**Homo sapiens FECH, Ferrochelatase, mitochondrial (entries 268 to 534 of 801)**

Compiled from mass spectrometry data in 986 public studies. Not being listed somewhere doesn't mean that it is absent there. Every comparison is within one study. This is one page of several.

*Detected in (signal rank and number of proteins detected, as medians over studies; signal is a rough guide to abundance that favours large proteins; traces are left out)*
- breast tumor: no. 1900 of 4600 (5 studies, 1300 to 2400)
- MDA-MB-231-LM2 cells: no. 2100 of 5600 (1 study)
- KYSE-270 cells: no. 2500 of 8300 (1 study)
- MEL202 R625G-DEG cells: no. 2500 of 7900 (1 study)
- CD3+ T cells: no. 1500 of 3100 (1 study)
- Huh7 cells (Homo sapiens with MERS coronavirus): no. 2300 of 6900 (1 study)
- cancer-associated fibroblasts: no. 2300 of 6700 (2 studies, 2000 to 2500)
- hippocampal graft (Homo sapiens with Mus musculus): no. 2400 of 7600 (1 study)
- urothelial tumoroids: no. 1700 of 3800 (1 study)
- OCI-AML3 cells: no. 1800 of 4300 (3 studies, 1700 to 2600)
- Kasumi-1 cells: no. 1900 of 4500 (3 studies, 1900 to 2300)
- cartilage chondrocytes: no. 1600 of 3100 (1 study)
- mesangial cells: no. 2300 of 6800 (1 study)
- DLD-1 cells: no. 2100 of 5600 (6 studies, 1300 to 4000)
- SH-SY5Y cells: no. 2500 of 8000 (10 studies, middle half 2500 to 2900)
- PSN1 cells: no. 2700 of 8900 (1 study)
- iPSC-derived cardiac cells: no. 2300 of 6800 (1 study)
- NUGC cells: no. 1300 of 2200 (1 study)
- tumor: no. 2200 of 6200 (1 study)
- white matter: no. 1700 of 3600 (3 studies, 1100 to 1800)
- Calu-3 cells: no. 2500 of 7400 (2 studies, 1100 to 3800)
- LX-2 cells: no. 2400 of 7300 (2 studies, 2000 to 2800)
- LPS141 cells: no. 2300 of 6600 (1 study)
- medulloblastoma tumor: no. 2600 of 8300 (1 study)
- liver sinusoidal endothelial cells: no. 2400 of 6800 (1 study)
- KCNR cells: no. 2700 of 8700 (1 study)
- memory T cells: no. 2100 of 5500 (1 study)
- T cells: no. 1900 of 4400 (5 studies, 1400 to 3000)
- naive T cells: no. 2100 of 5400 (1 study)
- MIA PaCa-2 cells: no. 2300 of 6100 (9 studies, middle half 1600 to 2300)
- JeKo-1 cells: no. 2200 of 5500 (1 study)
- urothelial cells: no. 2500 of 7500 (1 study)
- ML-2 cells: no. 2200 of 5800 (1 study)
- subcutaneous adipose tissue: no. 2000 of 4800 (2 studies, 1600 to 2500)
- hTERT RPE-1 cells: no. 2500 of 7100 (3 studies, 940 to 3600)
- pancreatic tumor: no. 2700 of 8200 (2 studies, 2300 to 3000)
- NALM-6 cells: no. 2700 of 8100 (1 study)
- cancer cell lines: no. 2500 of 6900 (2 studies, 2400 to 2500)
- OCI-AML5 cells: no. 2300 of 5900 (1 study)
- sensorimotor cortex: no. 1700 of 3200 (1 study)
- Calu-3 cells (Homo sapiens with Severe acute respiratory syndrome coronavirus 2): no. 2600 of 7400 (3 studies, 1400 to 3900)
- urothelial cells (Homo sapiens with BK polyomavirus): no. 2600 of 7500 (1 study)
- visceral adipose tissue: no. 1400 of 2400 (2 studies, 1300 to 1500)
- pheochromocytoma cells: no. 1800 of 3600 (1 study)
- HFFF-TERT fibroblasts: no. 2500 of 6900 (2 studies, 2400 to 2600)
- ARPE-19 cells: no. 2700 of 8300 (1 study)
- liver metastasis: no. 2500 of 7000 (1 study)
- iris: no. 1600 of 2800 (1 study)
- 1BR3-hTERT cells: no. 2600 of 7400 (1 study)
- ERα-CALUX cells: no. 2100 of 4700 (1 study)
- T47D cells: no. 2000 of 4700 (6 studies, 1100 to 2800)
- Ewing sarcoma xenograft tumors (Homo sapiens with Mus musculus): no. 2200 of 5600 (1 study)
- HepAD38 cells: no. 2000 of 4400 (1 study)
- podocytes: no. 1600 of 2900 (1 study)
- AC16 cells: no. 2400 of 6500 (2 studies, 2100 to 2700)
- Ewing sarcoma cells: no. 2600 of 7300 (1 study)
- RKO cells: no. 2300 of 5900 (7 studies, 310 to 2600)
- pancreas: no. 2000 of 4500 (3 studies, 1700 to 2300)
- A549-ACE2 cells: no. 2300 of 5700 (3 studies, 1200 to 2700)
- GAMG cells: no. 2500 of 7000 (2 studies, 1800 to 3300)
- iPSC-derived cortical neurons: no. 2100 of 4600 (1 study)
- A673 cells: no. 2300 of 5900 (2 studies, 1400 to 3200)
- colon submucosa/wall: no. 1700 of 3000 (1 study)
- iPSC-derived midbrain progenitor cells: no. 2500 of 6700 (1 study)
- blood: no. 1800 of 3400 (1 study)
- occipital cortex: no. 1900 of 3800 (1 study)
- HEK293 Flp-In cells: no. 2800 of 8400 (1 study)
- PC-3 cells: no. 2500 of 6400 (9 studies, middle half 2200 to 3500)
- middle temporal gyrus: no. 1800 of 3200 (1 study)
- SK-OV-3 cells: no. 2000 of 4400 (4 studies, 1000 to 3000)
- HFFF-TERT fibroblasts (Homo sapiens with Vaccinia virus): no. 2600 of 6900 (2 studies, 2500 to 2700)
- SK-MEL-28 cells: no. 2600 of 7000 (2 studies, 2000 to 3200)
- choroid plexus organoids: no. 2500 of 6300 (1 study)
- mitral valve: no. 1700 of 3000 (1 study)
- iPSC-derived podocytes: no. 1800 of 3400 (1 study)
- breast: no. 2000 of 4200 (2 studies, 1500 to 2600)
- SK-N-SH cells (Homo sapiens with West Nile virus): no. 1800 of 3200 (1 study)
- TT cells: no. 2800 of 8100 (1 study)
- A549-ACE2 cells (Homo sapiens with Severe acute respiratory syndrome coronavirus 2): no. 2400 of 5700 (3 studies, 1200 to 2500)
- osteoblasts: no. 2600 of 7100 (1 study)
- pancreatic cancer cells: no. 2500 of 6300 (3 studies, 1100 to 3200)
- stem cell-derived cerebral organoids: no. 2300 of 5600 (1 study)
- H441 cells: no. 2800 of 7700 (2 studies, 2600 to 3000)
- HaCaT cells: no. 2400 of 5800 (5 studies, 1200 to 3900)
- MDA-MB-415 cells: no. 2000 of 4000 (1 study)
- colorectal cancer organoids: no. 2500 of 6200 (3 studies, 2000 to 4100)
- gingival fibroblasts (Homo sapiens with Human alphaherpesvirus 1): no. 2300 of 5200 (1 study)
- BT-20 cells: no. 2500 of 6000 (2 studies, 2200 to 2700)
- cortical organoids: no. 2200 of 4900 (4 studies, 1700 to 3000)
- SK-N-SH cells (Homo sapiens with Japanese encephalitis virus): no. 1800 of 3200 (1 study)
- HAP1 cells: no. 2700 of 7100 (11 studies, middle half 2300 to 2900)
- ovarian carcinoma: no. 2100 of 4400 (1 study)
- BLM cells: no. 2800 of 7700 (1 study)
- HFF-1 cells: no. 2700 of 7200 (2 studies, 1800 to 3700)
- MUTZ-3 cells: no. 2100 of 4200 (1 study)
- urothelial tumor cells: no. 2000 of 3700 (1 study)
- HGEK-16 gingival keratinocytes (Homo sapiens with Aggregatibacter actinomycetemcomitans): no. 1900 of 3300 (1 study)
- RD cells: no. 2800 of 7700 (2 studies, 2000 to 3700)
- SIG-M5 cells: no. 2500 of 5800 (1 study)
- HEK293T cells: no. 2500 of 5800 (33 studies, middle half 1900 to 2800)
- exocrine pancreas: no. 2500 of 5800 (2 studies, 2000 to 2900)
- iPSC-derived midbrain dopaminergic neurons: no. 2700 of 6800 (2 studies, 2400 to 2900)
- cardiac fibroblasts: no. 1800 of 3200 (2 studies, 1600 to 2100)
- HEK293A cells: no. 2200 of 4400 (1 study)
- meibomian gland carcinoma cells: no. 2000 of 3800 (1 study)
- SNU-387 cells: no. 2600 of 6300 (2 studies, 2100 to 3100)
- giant cell tumor of bone cells: no. 2700 of 7000 (1 study)
- skin fibroblasts: no. 2100 of 4300 (8 studies, middle half 1800 to 2500)
- RPMI-8226 cells: no. 2600 of 6200 (2 studies, 2300 to 2900)
- monocytes: no. 1800 of 2800 (1 study)
- 143B cells: no. 2200 of 4500 (1 study)
- trigeminal ganglion: no. 1600 of 2300 (1 study)
- prostate: no. 1700 of 2500 (3 studies, 1000 to 3500)
- SUM159PT cells: no. 2500 of 5600 (4 studies, 1200 to 3100)
- HEL cells: no. 2500 of 5500 (1 study)
- bone marrow mesenchymal stem cells: no. 2100 of 4000 (3 studies, 1200 to 2500)
- glioblastoma stem cells: no. 1700 of 2500 (1 study)
- EA.hy926 cells: no. 3000 of 7900 (2 studies, 2600 to 3300)
- ovarian tumor: no. 2900 of 7300 (3 studies, 2600 to 4200)
- SKM-1 cells: no. 2600 of 6000 (1 study)
- EOL-1 cells: no. 2600 of 5900 (1 study)
- kidney tubular epithelial cells: no. 3200 of 9200 (1 study)
- A431 cells: no. 3000 of 8000 (2 studies, 2800 to 3200)
- conventional CD4+ T cells: no. 1800 of 3000 (1 study)
- C-28/I2 cells: no. 2100 of 3800 (1 study)
- aortic valve: no. 2100 of 3800 (1 study)
- skin: no. 2300 of 4500 (4 studies, 1800 to 2600)
- glioblastoma cells: no. 2900 of 7200 (3 studies, 2100 to 2900)
- exocrine pancreas parenchyma: no. 2600 of 5900 (1 study)
- SK-N-BE(2) cells: no. 2700 of 6600 (2 studies, 2500 to 3000)
- RPTEC/TERT1 cells: no. 2100 of 4000 (1 study)
- 451Lu cells: no. 2100 of 4000 (1 study)
- ACHN cells: no. 2000 of 3400 (1 study)
- H1944 cells: no. 1800 of 2700 (1 study)
- JHOC-5 cells: no. 2800 of 6900 (2 studies, 2600 to 3100)
- RCC4 cells: no. 2700 of 6300 (1 study)
- U1 cells (Homo sapiens with Human immunodeficiency virus 1): no. 2800 of 6400 (1 study)
- CD4+ CAR-T cells: no. 2500 of 5100 (1 study)
- mesenchymal stem cells: no. 2700 of 6300 (3 studies, 1100 to 4100)
- lung adenocarcinoma cells: no. 2900 of 7100 (2 studies, 1100 to 4700)
- telencephalic organoids: no. 2600 of 5900 (1 study)
- HepG2 cells: no. 2900 of 7200 (15 studies, middle half 2300 to 3500)
- sperm: no. 2500 of 5000 (3 studies, 2400 to 3000)
- urinary bladder: no. 2300 of 4600 (1 study)
- olfactory bulb: no. 2000 of 3300 (1 study)
- pancreatic neuroendocrine neoplasm: no. 2900 of 7000 (1 study)
- Huh7 cells: no. 3000 of 7300 (10 studies, middle half 2300 to 3700)
- amniotic fluid cells: no. 1800 of 2700 (1 study)
- regulatory T cells: no. 1900 of 3100 (1 study)
- bone marrow stromal stem cells: no. 2100 of 3700 (1 study)
- patient-derived glioblastoma cells: no. 2200 of 4100 (1 study)
- U251 cells: no. 2900 of 6600 (2 studies, 2500 to 3200)
- teratoma: no. 2000 of 3400 (1 study)
- bronchoalveolar lavage fluid: no. 2400 of 4600 (1 study)
- jejunal enterocytes: no. 2700 of 6200 (1 study)
- Panc-1 cells: no. 2800 of 6600 (5 studies, 2600 to 5000)
- MDA-MB-468 cells: no. 2800 of 6200 (4 studies, 1700 to 4100)
- colon mucosa: no. 2400 of 4600 (2 studies, 2100 to 2600)
- PEER cells: no. 2000 of 3400 (1 study)
- QH cells: no. 2100 of 3500 (1 study)
- A549-ACE2 cells (Homo sapiens with Severe acute respiratory syndrome-related coronavirus): no. 2700 of 5700 (1 study)
- MCF7 and T47D cells: no. 3100 of 7400 (1 study)
- CD8+ T cell clones: no. 1900 of 2800 (1 study)
- osteosarcoma cells: no. 3000 of 7100 (1 study)
- SUP-T1 cells: no. 2000 of 3100 (1 study)
- 3D bone model: no. 2100 of 3300 (1 study)
- kidney organoids: no. 2300 of 4200 (1 study)
- skin organoid epidermis: no. 3000 of 7100 (1 study)
- high-grade glioma: no. 2400 of 4600 (1 study)
- glioblastoma tumor: no. 2000 of 3100 (1 study)
- CuFi-5 cells: no. 2200 of 3700 (1 study)
- OVCAR-3 cells: no. 3400 of 8700 (2 studies, 1600 to 5200)
- SaOS-2 cells: no. 3000 of 7000 (1 study)
- SK-MEL-2 cells: no. 3000 of 6600 (1 study)
- N/TERT keratinocytes: no. 2500 of 4700 (1 study)
- AC16 cells (Homo sapiens with Severe acute respiratory syndrome coronavirus 2): no. 2400 of 4400 (1 study)
- induced neurons: no. 2900 of 6200 (3 studies, 2200 to 3100)
- A375R cells: no. 2800 of 5600 (1 study)
- olfactory mucosa: no. 2100 of 3300 (1 study)
- OPM-2 cells: no. 3300 of 8100 (1 study)
- HT-1080 cells: no. 3400 of 8200 (3 studies, 3000 to 3700)
- OCI-AML2 cells: no. 2700 of 5200 (2 studies, 2500 to 2900)
- pancreatic duct-like organoids: no. 2700 of 5200 (2 studies, 2600 to 2800)
- IGROV1 cells: no. 2700 of 5200 (1 study)
- HL-60 cells: no. 2800 of 5700 (3 studies, 1500 to 3900)
- pancreatic stroma: no. 2700 of 5300 (1 study)
- iPSC-derived neural cells: no. 3400 of 8300 (1 study)
- CD4+ T cells: no. 3300 of 7700 (2 studies, 2900 to 3700)
- THP-1 cells: no. 2900 of 6100 (8 studies, middle half 2600 to 3900)
- BJ-5ta cells: no. 3000 of 6400 (1 study)
- jejunal enteroids: no. 3100 of 6700 (1 study)
- U2OS cells: no. 3100 of 6700 (11 studies, middle half 2500 to 4000)
- UM-UC-3 cells: no. 2400 of 4100 (2 studies, 1800 to 3100)
- SCC13 cells: no. 2500 of 4400 (1 study)
- neurons: no. 2900 of 5800 (1 study)
- HMEC-1 cells: no. 2200 of 3300 (1 study)
- T2 cells: no. 2600 of 4700 (1 study)
- LS174T cells: no. 2600 of 4700 (2 studies, 1300 to 3900)
- coronary artery smooth muscle cells: no. 2300 of 3700 (2 studies, 2200 to 2400)
- cerebral organoids: no. 3200 of 7200 (4 studies, 1800 to 4000)
- Caki-2 cells: no. 2200 of 3300 (1 study)
- stem cell-derived islets: no. 2600 of 4700 (1 study)
- HK-2 cells: no. 2600 of 4600 (2 studies, 2200 to 3000)
- pancreatic islets: no. 2900 of 5800 (2 studies, 2600 to 3300)
- HEK293T cells (Homo sapiens with Severe acute respiratory syndrome coronavirus 2): no. 2800 of 5200 (1 study)
- SiHa cells (Homo sapiens with Human papillomavirus type 16): no. 2400 of 3900 (1 study)
- THP-1 cells (Homo sapiens with Semliki Forest virus): no. 2700 of 4900 (1 study)
- SK-N-BE(2) cells (Homo sapiens with Human alphaherpesvirus 3): no. 2900 of 5600 (1 study)
- HCC1937 cells: no. 2500 of 4100 (1 study)
- MV4-11 cells: no. 3300 of 7000 (4 studies, 2100 to 4600)
- PNT1A cells: no. 2800 of 5300 (1 study)
- hCMEC/D3 cells: no. 2200 of 3200 (1 study)
- BeWo b30 cells: no. 2300 of 3400 (1 study)
- neuroepithelial stem cells: no. 2200 of 3200 (1 study)
- C3A cells: no. 2300 of 3400 (1 study)
- lymphoma cell lines: no. 3800 of 9100 (1 study)
- intermediate monocytes: no. 2500 of 4100 (1 study)
- SCaBER cells: no. 2900 of 5400 (1 study)
- tumor pericytes: no. 2900 of 5600 (1 study)
- NB1 cells: no. 3600 of 8300 (2 studies, 2900 to 4300)
- umbilical vein endothelial cells: no. 3000 of 5900 (3 studies, 2000 to 4000)
- HPNE cells: no. 2800 of 4900 (1 study)
- SU.86.86 cells: no. 3500 of 7900 (1 study)
- BE(2)-C cells: no. 3400 of 7400 (1 study)
- gastric cancer cell lines: no. 3500 of 7500 (1 study)
- keratinocytes: no. 2700 of 4600 (2 studies, 2400 to 3000)
- cholangiocytes: no. 3500 of 7500 (1 study)
- endothelial colony forming cells: no. 3700 of 8300 (1 study)
- LGG275 astrocytoma cells: no. 2900 of 5300 (1 study)
- MDA-MB-231 cells: no. 3200 of 6200 (15 studies, middle half 2600 to 3600)
- KGN cells: no. 2700 of 4600 (2 studies, 2600 to 2900)
- EBC-1 cells: no. 3400 of 7100 (1 study)
- organotypic epidermis: no. 3300 of 6700 (1 study)
- double-positive cells: no. 3100 of 5800 (1 study)
- luminal progenitor cells: no. 3100 of 5800 (1 study)
- BT40 cells: no. 2800 of 4600 (1 study)
- foreskin fibroblasts: no. 3500 of 7200 (1 study)
- A2780 cells: no. 3200 of 6100 (4 studies, 790 to 4400)
- ileum: no. 2400 of 3500 (1 study)
- DAOY cells: no. 3200 of 5900 (2 studies, 3000 to 3400)
- epidermis of skin equivalent: no. 2500 of 3700 (1 study)
- iPSC-derived astrocytes (Homo sapiens with JC polyomavirus): no. 3600 of 7600 (1 study)
- U-87 MG cells: no. 3600 of 7400 (3 studies, 1700 to 3900)
- MAST109 cells: no. 3900 of 8700 (1 study)
- PL-21 cells: no. 3200 of 5700 (1 study)
- dentate gyrus: no. 2900 of 4900 (1 study)
- intestinal organoid monolayers (Homo sapiens with microbial community): no. 3300 of 6300 (1 study)
- Mast97 cells: no. 3900 of 8700 (1 study)
- brain microvascular endothelial cells: no. 2900 of 4900 (3 studies, 2800 to 3400)
- SD-1 cells: no. 3200 of 5700 (1 study)
- NB4 cells: no. 3300 of 6000 (1 study)
- iPSC-derived neurons: no. 3500 of 6900 (5 studies, 2700 to 4700)
- DU145 cells: no. 3400 of 6200 (2 studies, 3200 to 3600)
- embryonic stem cells: no. 3900 of 8100 (4 studies, 3000 to 4100)
- HPAF-II cells: no. 3000 of 4900 (1 study)
- dental pulp stem cells: no. 2800 of 4400 (1 study)
- MOLT-4 cells: no. 3200 of 5600 (2 studies, 3000 to 3500)
- pluripotent stem cell-derived neurons: no. 2800 of 4100 (1 study)
- dermal lymphatic endothelial cells: no. 3000 of 4600 (1 study)
- carotid atherosclerotic plaque: no. 2900 of 4400 (1 study)
- colon: no. 3000 of 4600 (4 studies, 2000 to 3200)
- OKF6/TERT1 cells: no. 2800 of 4100 (1 study)
- A375 cells: no. 3500 of 6200 (9 studies, middle half 2900 to 3600)
- SW620 cells: no. 3900 of 7900 (1 study)
- colorectal tumor: no. 4400 of 10000 (1 study)
- Huh7 cells (Homo sapiens with SARS coronavirus): no. 3600 of 6500 (1 study)
- HaCaT cells (Homo sapiens with Human alphaherpesvirus 1): no. 3400 of 5800 (1 study)